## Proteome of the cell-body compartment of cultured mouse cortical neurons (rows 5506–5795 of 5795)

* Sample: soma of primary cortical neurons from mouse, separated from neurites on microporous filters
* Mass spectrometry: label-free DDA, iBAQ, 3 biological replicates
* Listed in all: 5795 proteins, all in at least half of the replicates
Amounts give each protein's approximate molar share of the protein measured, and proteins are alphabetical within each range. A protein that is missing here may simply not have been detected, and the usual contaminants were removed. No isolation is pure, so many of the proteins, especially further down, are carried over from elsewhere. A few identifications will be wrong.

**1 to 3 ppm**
{"gene name": "Abcb10", "protein name": "ATP-binding cassette sub-family B member 10, mitochondrial", "known location": "mitochondrion"}
{"gene name": "Abtb3", "protein name": "Ankyrin repeat- and BTB/POZ domain-containing protein 3", "known location": "membrane"}
{"gene name": "Ankrd13a", "protein name": "Ankyrin repeat domain-containing protein 13A", "known location": "cell membrane and late endosome"}
{"gene name": "Ankrd27", "protein name": "Ankyrin repeat domain-containing protein 27", "known location": "early endosome and late endosome"}
{"gene name": "Anks1a", "protein name": "Ankyrin repeat and SAM domain-containing protein 1A", "known location": "cytoplasm and cell projection"}
{"gene name": "Arhgef18", "protein name": "Rho guanine nucleotide exchange factor 18", "known location": "cytoplasm and cytoskeleton"}
{"gene name": "Atm", "protein name": "Serine-protein kinase ATM", "known location": "nucleus and cytoplasmic vesicle"}
{"gene name": "Bicd2", "protein name": "Protein bicaudal D homolog 2", "known location": "Golgi and cytoplasm"}
{"gene name": "Bop1", "protein name": "Ribosome biogenesis protein BOP1", "known location": "nucleus and nucleolus"}
{"gene name": "Celsr3", "protein name": "Cadherin EGF LAG seven-pass G-type receptor 3", "known location": "cell membrane"}
{"gene name": "Cep290", "protein name": "Centrosomal protein of 290 kDa", "known location": "cytoplasm and cytoskeleton"}
{"gene name": "Cp", "protein name": "Ceruloplasmin", "known location": "secreted"}
{"gene name": "Crocc", "protein name": "Rootletin", "known location": "cytoplasm and cytoskeleton"}
{"gene name": "Csmd3", "protein name": "CUB and sushi domain-containing protein 3", "known location": "cell membrane"}
{"gene name": "Daglb", "protein name": "Diacylglycerol lipase-beta", "known location": "cell membrane"}
{"gene name": "Dmd", "protein name": "Dystrophin", "known location": "cell membrane and sarcolemma"}
{"gene name": "Dpp6", "protein name": "A-type potassium channel modulatory protein DPP6", "known location": "cell membrane"}
{"gene name": "Dvl1", "protein name": "Segment polarity protein dishevelled homolog DVL-1", "known location": "cell membrane and cytoplasm"}
{"gene name": "Ehmt2", "protein name": "Histone-lysine N-methyltransferase EHMT2", "known location": "nucleus and chromosome"}
{"gene name": "Eif4g1", "protein name": "Eukaryotic translation initiation factor 4 gamma 1", "known location": "cytoplasm and nucleus"}
{"gene name": "Epb41l5", "protein name": "Band 4.1-like protein 5", "known location": "cytoplasm and cell junction"}
{"gene name": "Epg5", "protein name": "Ectopic P granules protein 5 homolog", "known location": "cytoplasm and perinuclear region"}
{"gene name": "Erc2", "protein name": "ELKS/RAB6-interacting/CAST family member 2", "known location": ""}
{"gene name": "Fars2", "protein name": "Phenylalanine--tRNA ligase, mitochondrial", "known location": "mitochondrion"}
{"gene name": "Fbxo30", "protein name": "F-box only protein 30", "known location": ""}
{"gene name": "Galk2", "protein name": "N-acetylgalactosamine kinase", "known location": ""}
{"gene name": "Heatr6", "protein name": "HEAT repeat-containing protein 6", "known location": ""}
{"gene name": "Ift140", "protein name": "Intraflagellar transport protein 140 homolog", "known location": "cytoplasm and cytoskeleton"}
{"gene name": "Itgb8", "protein name": "Integrin beta-8", "known location": "cell membrane"}
{"gene name": "Jakmip3", "protein name": "Janus kinase and microtubule-interacting protein 3", "known location": "Golgi"}
{"gene name": "Kdm3b", "protein name": "Lysine-specific demethylase 3B", "known location": "nucleus"}
{"gene name": "Kdm5c", "protein name": "Lysine-specific demethylase 5C", "known location": "nucleus"}
{"gene name": "Klhl9", "protein name": "Kelch-like protein 9", "known location": ""}
{"gene name": "Kndc1", "protein name": "Kinase non-catalytic C-lobe domain-containing protein 1", "known location": "cell projection and dendrite"}
{"gene name": "Lancl3", "protein name": "LanC-like protein 3", "known location": ""}
{"gene name": "Lingo2", "protein name": "Leucine-rich repeat and immunoglobulin-like domain-containing nogo receptor-interacting protein 2", "known location": "membrane"}
{"gene name": "Lmln", "protein name": "Leishmanolysin-like peptidase", "known location": "cytoplasm and lipid droplet"}
{"gene name": "Lrrc14", "protein name": "Leucine-rich repeat-containing protein 14", "known location": "cytoplasm"}
{"gene name": "Lrrc24", "protein name": "Leucine-rich repeat-containing protein 24", "known location": "membrane"}
{"gene name": "Mad1l1", "protein name": "Mitotic spindle assembly checkpoint protein MAD1", "known location": "nucleus and chromosome"}
{"gene name": "Marf1", "protein name": "Meiosis regulator and mRNA stability factor 1", "known location": "peroxisome"}
{"gene name": "Matcap1", "protein name": "Microtubule-associated tyrosine carboxypeptidase 1", "known location": "cytoplasm and cytoskeleton"}
{"gene name": "Mnat1", "protein name": "CDK-activating kinase assembly factor MAT1", "known location": "nucleus"}
{"gene name": "Morc2b", "protein name": "ATPase MORC2B", "known location": "nucleus"}
{"gene name": "Msh2", "protein name": "DNA mismatch repair protein Msh2", "known location": "nucleus and chromosome"}
{"gene name": "Msh6", "protein name": "DNA mismatch repair protein Msh6", "known location": "nucleus and chromosome"}
{"gene name": "Ngfr", "protein name": "Tumor necrosis factor receptor superfamily member 16", "known location": "cell membrane and cytoplasm"}
{"gene name": "Nherf1", "protein name": "Na(+)/H(+) exchange regulatory cofactor NHE-RF1", "known location": "cytoplasm and apical cell membrane"}
{"gene name": "Otulin", "protein name": "Ubiquitin thioesterase otulin", "known location": "cytoplasm"}
{"gene name": "Paip1", "protein name": "Polyadenylate-binding protein-interacting protein 1", "known location": ""}
{"gene name": "Paxbp1", "protein name": "PAX3- and PAX7-binding protein 1", "known location": "nucleus"}
{"gene name": "Pcdhb6", "protein name": "Protocadherin beta-6", "known location": "cell membrane"}
{"gene name": "Phlda1", "protein name": "Pleckstrin homology-like domain family A member 1", "known location": "cytoplasm and cytoplasmic vesicle"}
{"gene name": "Pitpnm3", "protein name": "Membrane-associated phosphatidylinositol transfer protein 3", "known location": "endomembrane system"}
{"gene name": "Plekhm2", "protein name": "Pleckstrin homology domain-containing family M member 2", "known location": "cytoplasm and lysosome"}
{"gene name": "Polrmt", "protein name": "DNA-directed RNA polymerase, mitochondrial", "known location": "mitochondrion"}
{"gene name": "Pomk", "protein name": "Protein O-mannose kinase", "known location": "endoplasmic reticulum"}
{"gene name": "Ptpn2", "protein name": "Tyrosine-protein phosphatase non-receptor type 2", "known location": "endoplasmic reticulum and nucleus"}
{"gene name": "Pygl", "protein name": "Glycogen phosphorylase, liver form", "known location": "cytoplasm and cytosol"}
{"gene name": "Qtrt1", "protein name": "Queuine tRNA-ribosyltransferase catalytic subunit 1", "known location": "cytoplasm and mitochondrion"}
{"gene name": "Rabep2", "protein name": "Rab GTPase-binding effector protein 2", "known location": "cytoplasm and early endosome"}
{"gene name": "Rgs14", "protein name": "Regulator of G-protein signaling 14", "known location": "nucleus and pml body"}
{"gene name": "Rictor", "protein name": "Rapamycin-insensitive companion of mTOR", "known location": "cell membrane and endoplasmic reticulum"}
{"gene name": "Rnf31", "protein name": "E3 ubiquitin-protein ligase RNF31", "known location": "cytoplasm"}
{"gene name": "Rpe", "protein name": "Ribulose-phosphate 3-epimerase", "known location": ""}
{"gene name": "Rps6kc1", "protein name": "Ribosomal protein S6 kinase delta-1", "known location": "cytoplasm and membrane"}
{"gene name": "Sh3rf1", "protein name": "E3 ubiquitin-protein ligase SH3RF1", "known location": "cytoplasm and perinuclear region"}
{"gene name": "Shank2", "protein name": "SH3 and multiple ankyrin repeat domains protein 2", "known location": "apical cell membrane and cytoplasm"}
{"gene name": "Sik2", "protein name": "Serine/threonine-protein kinase SIK2", "known location": "cytoplasm"}
{"gene name": "Sin3b", "protein name": "Paired amphipathic helix protein Sin3b", "known location": "nucleus"}
{"gene name": "Slc1a6", "protein name": "Excitatory amino acid transporter 4", "known location": "cell membrane"}
{"gene name": "Smarca1", "protein name": "SWI/SNF-related matrix-associated actin-dependent regulator of chromatin subfamily A member 1", "known location": "nucleus"}
{"gene name": "Srebf2", "protein name": "Sterol regulatory element-binding protein 2", "known location": "endoplasmic reticulum and Golgi"}
{"gene name": "St7", "protein name": "Suppressor of tumorigenicity 7 protein", "known location": "membrane"}
{"gene name": "Swap70", "protein name": "Switch-associated protein 70", "known location": "cytoplasm and cell membrane"}
{"gene name": "Tax1bp1", "protein name": "Tax1-binding protein 1 homolog", "known location": "cytoplasm and mitochondrion"}
{"gene name": "Terf2", "protein name": "Telomeric repeat-binding factor 2", "known location": "nucleus and chromosome"}
{"gene name": "Thbs1", "protein name": "Thrombospondin-1", "known location": "secreted and cell surface"}
{"gene name": "Tlk1", "protein name": "Serine/threonine-protein kinase tousled-like 1", "known location": "nucleus"}
{"gene name": "Tmem8b", "protein name": "Transmembrane protein 8B", "known location": "cell membrane and cytoplasm"}
{"gene name": "Tpd52l2", "protein name": "Tumor protein D54", "known location": ""}
{"gene name": "Trim24", "protein name": "Transcription intermediary factor 1-alpha", "known location": "nucleus and cytoplasm"}
{"gene name": "Trmt1", "protein name": "tRNA (guanine(26)-N(2))-dimethyltransferase", "known location": "mitochondrion and nucleus"}
{"gene name": "Trmt2a", "protein name": "tRNA (uracil-5-)-methyltransferase homolog A", "known location": "cytoplasm and cytosol"}
{"gene name": "Ttll7", "protein name": "Tubulin polyglutamylase TTLL7", "known location": "cell projection and cilium"}
{"gene name": "Txlng", "protein name": "Gamma-taxilin", "known location": "nucleus and cytoplasm"}
{"gene name": "Txnrd3", "protein name": "Thioredoxin reductase 3", "known location": "cytoplasm and nucleus"}
{"gene name": "Usp13", "protein name": "Ubiquitin carboxyl-terminal hydrolase 13", "known location": "cytoplasm"}
{"gene name": "Usp33", "protein name": "Ubiquitin carboxyl-terminal hydrolase 33", "known location": "cytoplasm and perinuclear region"}
{"gene name": "Utp15", "protein name": "U3 small nucleolar RNA-associated protein 15 homolog", "known location": "nucleus and nucleolus"}
{"gene name": "Xkr7", "protein name": "XK-related protein 7", "known location": "cell membrane"}
{"gene name": "Xrcc5", "protein name": "X-ray repair cross-complementing protein 5", "known location": "nucleus and nucleolus"}

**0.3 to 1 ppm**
{"gene": "Abcc1", "protein": "Multidrug resistance-associated protein 1", "known location": "cell membrane and basolateral cell membrane"}
{"gene": "Acad11", "protein": "Acyl-CoA dehydrogenase family member 11", "known location": "peroxisome and mitochondrion"}
{"gene": "Adam9", "protein": "Disintegrin and metalloproteinase domain-containing protein 9", "known location": "cell membrane"}
{"gene": "Aff4", "protein": "AF4/FMR2 family member 4", "known location": "nucleus and chromosome"}
{"gene": "Agrn", "protein": "Agrin", "known location": ""}
{"gene": "Ahdc1", "protein": "Transcription factor Gibbin", "known location": "nucleus and chromosome"}
{"gene": "Ahi1", "protein": "Jouberin", "known location": "cytoplasm and cytoskeleton"}
{"gene": "Ank1", "protein": "Ankyrin-1", "known location": "cytoplasm and cytoskeleton"}
{"gene": "Ank3", "protein": "Ankyrin 3, epithelial", "known location": ""}
{"gene": "Ankib1", "protein": "Ankyrin repeat and IBR domain-containing protein 1", "known location": ""}
{"gene": "Ankle2", "protein": "Ankyrin repeat and LEM domain-containing protein 2", "known location": "endoplasmic reticulum"}
{"gene": "Ankrd34b", "protein": "Ankyrin repeat domain-containing protein 34B", "known location": "cytoplasm and nucleus"}
{"gene": "Apaf1", "protein": "Apoptotic protease-activating factor 1", "known location": "cytoplasm"}
{"gene": "Arhgef1", "protein": "Rho guanine nucleotide exchange factor 1", "known location": "cytoplasm and membrane"}
{"gene": "Arid2", "protein": "AT-rich interactive domain-containing protein 2", "known location": "nucleus"}
{"gene": "Atg2a", "protein": "Autophagy-related protein 2 homolog A", "known location": "preautophagosomal structure membrane and lipid droplet"}
{"gene": "Atg4c", "protein": "Cysteine protease ATG4C", "known location": "cytoplasm"}
{"gene": "Atp2b3", "protein": "Calcium-transporting ATPase", "known location": ""}
{"gene": "Atxn2l", "protein": "Ataxin 2-like", "known location": ""}
{"gene": "Bcl11a", "protein": "BCL11 transcription factor A", "known location": "cytoplasm and nucleus"}
{"gene": "Bfar", "protein": "Bifunctional apoptosis regulator", "known location": "endoplasmic reticulum"}
{"gene": "Bicd1", "protein": "Protein bicaudal D homolog 1", "known location": "Golgi"}
{"gene": "Btaf1", "protein": "B-TFIID TATA-box binding protein associated factor 1", "known location": ""}
{"gene": "C3", "protein": "Complement C3", "known location": "secreted and cell surface"}
{"gene": "Capn7", "protein": "Calpain-7", "known location": "nucleus"}
{"gene": "Cep131", "protein": "Centrosomal protein of 131 kDa", "known location": "cytoplasm and cytoskeleton"}
{"gene": "Chd2", "protein": "Chromodomain-helicase-DNA-binding protein 2", "known location": "nucleus"}
{"gene": "Chml", "protein": "Rab proteins geranylgeranyltransferase component A 2", "known location": "cytoplasm and cytosol"}
{"gene": "Clasp2", "protein": "CLIP associating protein 2", "known location": ""}
{"gene": "Clstn2", "protein": "Calsyntenin-2", "known location": "postsynaptic cell membrane and endoplasmic reticulum"}
{"gene": "Col6a1", "protein": "Collagen alpha-1(VI) chain", "known location": "secreted and extracellular space"}
{"gene": "Cyfip1", "protein": "Cytoplasmic FMR1-interacting protein 1", "known location": "cytoplasm and perinuclear region"}
{"gene": "Dalrd3", "protein": "DALR anticodon-binding domain-containing protein 3", "known location": ""}
{"gene": "Dbr1", "protein": "Lariat debranching enzyme", "known location": "nucleus"}
{"gene": "Ddhd2", "protein": "Triacylglycerol hydrolase DDHD2", "known location": "cytoplasm and cytosol"}
{"gene": "Def8", "protein": "Differentially expressed in FDCP 8", "known location": ""}
{"gene": "Dennd4a", "protein": "DENN domain containing 4A", "known location": ""}
{"gene": "Dennd4b", "protein": "DENN domain-containing protein 4B", "known location": "Golgi"}
{"gene": "Dennd5b", "protein": "DENN domain-containing protein 5B", "known location": "membrane"}
{"gene": "Dhx16", "protein": "Pre-mRNA-splicing factor ATP-dependent RNA helicase DHX16", "known location": ""}
{"gene": "Dhx8", "protein": "ATP-dependent RNA helicase DHX8", "known location": "nucleus"}
{"gene": "Dido1", "protein": "Death-inducer obliterator 1", "known location": "cytoplasm and nucleus"}
{"gene": "Dnaaf5", "protein": "Dynein axonemal assembly factor 5", "known location": "cytoplasm and cytoplasmic granule"}
{"gene": "Dnah2", "protein": "Dynein axonemal heavy chain 2", "known location": "cytoplasm and cytoskeleton"}
{"gene": "Dnah9", "protein": "Dynein, axonemal, heavy chain 9", "known location": ""}
{"gene": "Drosha", "protein": "Ribonuclease 3", "known location": "nucleus and nucleolus"}
{"gene": "Dscam", "protein": "Cell adhesion molecule DSCAM", "known location": "cell membrane and cell projection"}
{"gene": "Dtx4", "protein": "E3 ubiquitin-protein ligase DTX4", "known location": "cytoplasm"}
{"gene": "Dync2h1", "protein": "Cytoplasmic dynein 2 heavy chain 1", "known location": "cytoplasm and cytoskeleton"}
{"gene": "Edrf1", "protein": "Erythroid differentiation-related factor 1", "known location": "nucleus"}
{"gene": "Eml6", "protein": "Echinoderm microtubule-associated protein-like 6", "known location": "cytoplasm and cytoskeleton"}
{"gene": "Ep400", "protein": "E1A-binding protein p400", "known location": "nucleus"}
{"gene": "Epha3", "protein": "Ephrin type-A receptor 3", "known location": "cell membrane and secreted"}
{"gene": "Epha6", "protein": "Ephrin type-A receptor 6", "known location": "membrane"}
{"gene": "Eps15", "protein": "Epidermal growth factor receptor substrate 15", "known location": "cytoplasm and cell membrane"}
{"gene": "Ercc4", "protein": "DNA repair endonuclease XPF", "known location": "nucleus and chromosome"}
{"gene": "Ercc5", "protein": "DNA excision repair protein ERCC-5", "known location": "nucleus and chromosome"}
{"gene": "Esyt1", "protein": "Extended synaptotagmin-1", "known location": "endoplasmic reticulum and cell membrane"}
{"gene": "Ext1", "protein": "Exostosin-1", "known location": "Golgi and endoplasmic reticulum"}
{"gene": "Flnb", "protein": "Filamin-B", "known location": "cytoplasm and cell cortex"}
{"gene": "Gmip", "protein": "GEM-interacting protein", "known location": ""}
{"gene": "Gpatch11", "protein": "G patch domain-containing protein 11", "known location": "chromosome and centromere"}
{"gene": "Grin3a", "protein": "Glutamate receptor ionotropic, NMDA 3A", "known location": "cell membrane and postsynaptic cell membrane"}
{"gene": "Grip2", "protein": "Glutamate receptor interacting protein 2", "known location": ""}
{"gene": "Gtf3c1", "protein": "General transcription factor 3C polypeptide 1", "known location": "nucleus"}
{"gene": "Herc3", "protein": "Hect domain and RLD 3", "known location": ""}
{"gene": "Hltf", "protein": "Helicase-like transcription factor", "known location": "cytoplasm and nucleus"}
{"gene": "Hspg2", "protein": "Basement membrane-specific heparan sulfate proteoglycan core protein", "known location": "secreted and extracellular space"}
{"gene": "Ift81", "protein": "Intraflagellar transport protein 81 homolog", "known location": "cell projection and cilium"}
{"gene": "Igf1r", "protein": "Insulin-like growth factor 1 receptor", "known location": "cell membrane"}
{"gene": "Igfbp3", "protein": "Insulin-like growth factor-binding protein 3", "known location": "secreted"}
{"gene": "Inpp5j", "protein": "Phosphatidylinositol 4,5-bisphosphate 5-phosphatase A", "known location": "cytoplasm"}
{"gene": "Ints10", "protein": "Integrator complex subunit 10", "known location": "nucleus"}
{"gene": "Ints6", "protein": "Integrator complex subunit 6", "known location": "nucleus and chromosome"}
{"gene": "Ints8", "protein": "Integrator complex subunit 8", "known location": "nucleus and chromosome"}
{"gene": "Ireb2", "protein": "Iron-responsive element-binding protein 2", "known location": "cytoplasm"}
{"gene": "Kdm1b", "protein": "Lysine-specific histone demethylase 1B", "known location": "nucleus and chromosome"}
{"gene": "Kdm5b", "protein": "Lysine-specific demethylase 5B", "known location": "nucleus"}
{"gene": "Klhl1", "protein": "Kelch-like protein 1", "known location": "cytoplasm and cytoskeleton"}
{"gene": "Kti12", "protein": "Protein KTI12 homolog", "known location": ""}
{"gene": "Lama5", "protein": "Laminin subunit alpha-5", "known location": "secreted and extracellular space"}
{"gene": "Lrba", "protein": "Lipopolysaccharide-responsive and beige-like anchor protein", "known location": "cell membrane and endoplasmic reticulum"}
{"gene": "Lrfn2", "protein": "Leucine-rich repeat and fibronectin type-III domain-containing protein 2", "known location": "membrane and synapse"}
{"gene": "Lrp1b", "protein": "Low-density lipoprotein receptor-related protein 1B", "known location": "membrane"}
{"gene": "Lyst", "protein": "Lysosomal-trafficking regulator", "known location": "cytoplasm"}
{"gene": "Macf1", "protein": "", "known location": ""}
{"gene": "Maco1", "protein": "Macoilin", "known location": "rough endoplasmic reticulum membrane and nucleus"}
{"gene": "Madd", "protein": "MAP kinase-activating death domain protein", "known location": ""}
{"gene": "Magee2", "protein": "MAGE family member E2", "known location": ""}
{"gene": "Map4k4", "protein": "Mitogen-activated protein kinase kinase kinase kinase 4", "known location": "cytoplasm"}
{"gene": "Mapkbp1", "protein": "Mitogen-activated protein kinase-binding protein 1", "known location": "cytoplasm and nucleus"}
{"gene": "Mast3", "protein": "Microtubule-associated serine/threonine-protein kinase 3", "known location": "cytoplasm"}
{"gene": "Mcm3ap", "protein": "Germinal-center associated nuclear protein", "known location": "cytoplasm and nucleus"}
{"gene": "Mdn1", "protein": "Midasin", "known location": ""}
{"gene": "Megf8", "protein": "Multiple epidermal growth factor-like domains protein 8", "known location": "membrane"}
{"gene": "Mfsd6", "protein": "Major facilitator superfamily domain-containing protein 6", "known location": "membrane"}
{"gene": "Mpdz", "protein": "Multiple PDZ domain protein", "known location": "cell membrane and apical cell membrane"}
{"gene": "Mtss1", "protein": "Protein MTSS 1", "known location": "cytoplasm and cytoskeleton"}
{"gene": "Narf", "protein": "Nuclear prelamin A recognition factor", "known location": "nucleus"}
{"gene": "Ncor1", "protein": "Nuclear receptor corepressor 1", "known location": "nucleus"}
{"gene": "Ncor2", "protein": "Nuclear receptor corepressor 2", "known location": "nucleus"}
{"gene": "Nek1", "protein": "Serine/threonine-protein kinase Nek1", "known location": "nucleus and cytoplasm"}
{"gene": "Nek9", "protein": "Serine/threonine-protein kinase Nek9", "known location": "cytoplasm and nucleus"}
{"gene": "Neurl4", "protein": "Neuralized-like protein 4", "known location": "cytoplasm and cytoskeleton"}
{"gene": "Nme7", "protein": "Nucleoside diphosphate kinase homolog 7", "known location": "cytoplasm and cytoskeleton"}
{"gene": "Ntan1", "protein": "Protein N-terminal asparagine amidohydrolase", "known location": "cytoplasm"}
{"gene": "Osbpl6", "protein": "Oxysterol-binding protein-related protein 6", "known location": "nucleus and cytoplasm"}
{"gene": "Pcdhga8", "protein": "Protocadherin gamma A8", "known location": ""}
{"gene": "Pcnx3", "protein": "Pecanex-like protein 3", "known location": "membrane"}
{"gene": "Pdcd11", "protein": "Protein RRP5 homolog", "known location": "nucleus and nucleolus"}
{"gene": "Pds5a", "protein": "Sister chromatid cohesion protein PDS5 homolog A", "known location": "nucleus"}
{"gene": "Phf3", "protein": "PHD finger protein 3", "known location": ""}
{"gene": "Phip", "protein": "PH-interacting protein", "known location": "nucleus"}
{"gene": "Phlpp2", "protein": "PH domain leucine-rich repeat-containing protein phosphatase 2", "known location": "cytoplasm and membrane"}
{"gene": "Pla2g6", "protein": "85/88 kDa calcium-independent phospholipase A2", "known location": "cytoplasm and cell membrane"}
{"gene": "Plxnb1", "protein": "Plexin-B1", "known location": "cell membrane"}
{"gene": "Pnpla6", "protein": "Patatin-like phospholipase domain-containing protein 6", "known location": "endoplasmic reticulum"}
{"gene": "Poglut2", "protein": "Protein O-glucosyltransferase 2", "known location": "endoplasmic reticulum"}
{"gene": "Prrt3", "protein": "Proline-rich transmembrane protein 3", "known location": "membrane"}
{"gene": "Ptprf", "protein": "Receptor-type tyrosine-protein phosphatase F", "known location": "membrane"}
{"gene": "Ptprt", "protein": "Receptor-type tyrosine-protein phosphatase T", "known location": "membrane"}
{"gene": "R3hcc1", "protein": "R3H and coiled-coil domain-containing protein 1", "known location": ""}
{"gene": "R3hdm1", "protein": "R3H domain containing 1", "known location": ""}
{"gene": "Rbbp6", "protein": "E3 ubiquitin-protein ligase RBBP6", "known location": "nucleus and nucleolus"}
{"gene": "Rbck1", "protein": "RanBP-type and C3HC4-type zinc finger-containing protein 1", "known location": ""}
{"gene": "Rgs3", "protein": "Regulator of G-protein signaling 3", "known location": "cytoplasm and cell membrane"}
{"gene": "Rnf10", "protein": "E3 ubiquitin-protein ligase RNF10", "known location": "cytoplasm and nucleus"}
{"gene": "Robo1", "protein": "Roundabout homolog 1", "known location": "cell membrane and cell projection"}
{"gene": "Robo2", "protein": "Roundabout homolog 2", "known location": "membrane"}
{"gene": "Rpap1", "protein": "RNA polymerase II-associated protein 1", "known location": "nucleus"}
{"gene": "Rragd", "protein": "Ras-related GTP-binding protein D", "known location": "cytoplasm and nucleus"}
{"gene": "Rrp9", "protein": "U3 small nucleolar RNA-interacting protein 2", "known location": "nucleus and nucleolus"}
{"gene": "Rtn4rl1", "protein": "Reticulon-4 receptor-like 1", "known location": "cell membrane and membrane raft"}
{"gene": "Sacs", "protein": "Sacsin", "known location": "cytoplasm"}
{"gene": "Scn3a", "protein": "Sodium channel protein type 3 subunit alpha", "known location": "cell membrane and basal cell membrane"}
{"gene": "Scn8a", "protein": "Sodium channel protein type 8 subunit alpha", "known location": "cell membrane and cell projection"}
{"gene": "Sema3e", "protein": "Semaphorin-3E", "known location": "secreted"}
{"gene": "Senp7", "protein": "Sentrin-specific protease 7", "known location": "cytoplasm"}
{"gene": "Sfswap", "protein": "Splicing factor, suppressor of white-apricot homolog", "known location": "nucleus"}
{"gene": "Sidt2", "protein": "SID1 transmembrane family member 2", "known location": "lysosome and cell membrane"}
{"gene": "Slc25a35", "protein": "Solute carrier family 25 member 35", "known location": "mitochondrion"}
{"gene": "Slc25a36", "protein": "Solute carrier family 25 member 36", "known location": "mitochondrion"}
{"gene": "Slc6a15", "protein": "Sodium-dependent neutral amino acid transporter B(0)AT2", "known location": "membrane"}
{"gene": "Smarcal1", "protein": "SWI/SNF-related matrix-associated actin-dependent regulator of chromatin subfamily A-like protein 1", "known location": "nucleus"}
{"gene": "Smg5", "protein": "Nonsense-mediated mRNA decay factor SMG5", "known location": "cytoplasm and nucleus"}
{"gene": "Smpd2", "protein": "Sphingomyelin phosphodiesterase 2", "known location": "cell membrane"}
{"gene": "Snx13", "protein": "Sorting nexin-13", "known location": "early endosome membrane"}
{"gene": "Spata31h1", "protein": "SPATA31 subfamily H member 1", "known location": ""}
{"gene": "Spred3", "protein": "Sprouty-related, EVH1 domain-containing protein 3", "known location": "cell membrane"}
{"gene": "Srbd1", "protein": "S1 RNA-binding domain-containing protein 1", "known location": ""}
{"gene": "Strn3", "protein": "Striatin-3", "known location": "cytoplasm and membrane"}
{"gene": "Szt2", "protein": "KICSTOR complex protein SZT2", "known location": "lysosome and peroxisome"}
{"gene": "Tefm", "protein": "Transcription elongation factor, mitochondrial", "known location": "mitochondrion"}
{"gene": "Tfb1m", "protein": "Dimethyladenosine transferase 1, mitochondrial", "known location": "mitochondrion"}
{"gene": "Tiam2", "protein": "Rho guanine nucleotide exchange factor TIAM2", "known location": "cytoplasm and cell projection"}
{"gene": "Tmem161b", "protein": "Transmembrane protein 161B", "known location": "cell membrane"}
{"gene": "Tnrc18", "protein": "Trinucleotide repeat-containing gene 18 protein", "known location": ""}
{"gene": "Trak1", "protein": "Trafficking kinesin-binding protein 1", "known location": "cytoplasm and nucleus"}
{"gene": "Trhde", "protein": "Thyrotropin-releasing hormone-degrading ectoenzyme", "known location": "membrane"}
{"gene": "Trim23", "protein": "E3 ubiquitin-protein ligase TRIM23", "known location": "cytoplasm and endomembrane system"}
{"gene": "Triobp", "protein": "TRIO and F-actin-binding protein", "known location": "nucleus and cytoplasm"}
{"gene": "Trmt44", "protein": "Probable tRNA (uracil-O(2)-)-methyltransferase", "known location": "cytoplasm"}
{"gene": "Ttc13", "protein": "Tetratricopeptide repeat domain 13", "known location": ""}
{"gene": "Ubap1", "protein": "Ubiquitin-associated protein 1", "known location": "cytoplasm and cytosol"}
{"gene": "Ube3b", "protein": "Ubiquitin-protein ligase E3B", "known location": "postsynaptic density"}
{"gene": "Ulk1", "protein": "Serine/threonine-protein kinase ULK1", "known location": "cytoplasm and cytosol"}
{"gene": "Upf3b", "protein": "UPF3 regulator of nonsense transcripts homolog B (yeast)", "known location": ""}
{"gene": "Urb2", "protein": "URB2 ribosome biogenesis 2 homolog (S. cerevisiae)", "known location": ""}
{"gene": "Usp25", "protein": "Ubiquitin carboxyl-terminal hydrolase 25", "known location": "cytoplasm and nucleus"}
{"gene": "Usp43", "protein": "Ubiquitin carboxyl-terminal hydrolase 43", "known location": ""}
{"gene": "Vcan", "protein": "Versican core protein", "known location": "secreted and extracellular space"}
{"gene": "Virma", "protein": "Protein virilizer homolog", "known location": "nucleus and nucleoplasm"}
{"gene": "Wdr35", "protein": "WD repeat-containing protein 35", "known location": "cytoplasm and cytoskeleton"}
{"gene": "Wipf2", "protein": "WAS/WASL-interacting protein family member 2", "known location": "cytoplasm and cytoskeleton"}
{"gene": "Wwp1", "protein": "NEDD4-like E3 ubiquitin-protein ligase WWP1", "known location": "cytoplasm and cell membrane"}
{"gene": "Zfp180", "protein": "Zinc finger protein 180", "known location": ""}
{"gene": "Zfyve26", "protein": "Zinc finger FYVE domain-containing protein 26", "known location": "cytoplasm and cytoskeleton"}
{"gene": "Znf609", "protein": "Zinc finger protein 609", "known location": "nucleus"}
{"gene": "Zswim8", "protein": "Zinc finger SWIM domain-containing protein 8", "known location": "cytoplasm and cytosol"}

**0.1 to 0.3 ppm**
{"gene": "Ank2", "name": "Ankyrin-2", "known location": "cytoplasm and cytoskeleton"}
{"gene": "Bptf", "name": "Bromodomain PHD finger transcription factor", "known location": ""}
{"gene": "Ddx51", "name": "ATP-dependent RNA helicase DDX51", "known location": "nucleus and nucleolus"}
{"gene": "Depdc5", "name": "GATOR1 complex protein DEPDC5", "known location": "lysosome and cytoplasm"}
{"gene": "Fat3", "name": "Protocadherin Fat 3", "known location": "membrane"}
{"gene": "Flnc", "name": "Filamin-C", "known location": "cytoplasm and membrane"}
{"gene": "Gpatch8", "name": "G patch domain-containing protein 8", "known location": ""}
{"gene": "Nipbl", "name": "Nipped-B-like protein", "known location": "nucleus and chromosome"}
{"gene": "Pcdha9", "name": "Protocadherin alpha-9", "known location": "cell membrane"}
{"gene": "Ppip5k1", "name": "Inositol hexakisphosphate and diphosphoinositol-pentakisphosphate kinase 1", "known location": "cytoplasm and cytosol"}
{"gene": "Shprh", "name": "E3 ubiquitin-protein ligase SHPRH", "known location": ""}
{"gene": "Sipa1l2", "name": "Signal-induced proliferation-associated 1-like protein 2", "known location": ""}
{"gene": "Suco", "name": "SUN domain-containing ossification factor", "known location": "rough endoplasmic reticulum membrane"}
{"gene": "Ttn", "name": "Titin", "known location": "cytoplasm and nucleus"}
{"gene": "Unc79", "name": "Protein unc-79 homolog", "known location": "cell membrane"}
{"gene": "Utp20", "name": "Small subunit processome component 20 homolog", "known location": "nucleus and nucleolus"}

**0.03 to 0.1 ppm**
{"gene": "Efcab3", "protein name": "EF-hand calcium binding domain 3", "known location": ""}
{"gene": "Rnf213", "protein name": "E3 ubiquitin-protein ligase RNF213", "known location": "cytoplasm and cytosol"}
{"gene": "Tnc", "protein name": "Tenascin", "known location": "secreted and extracellular space"}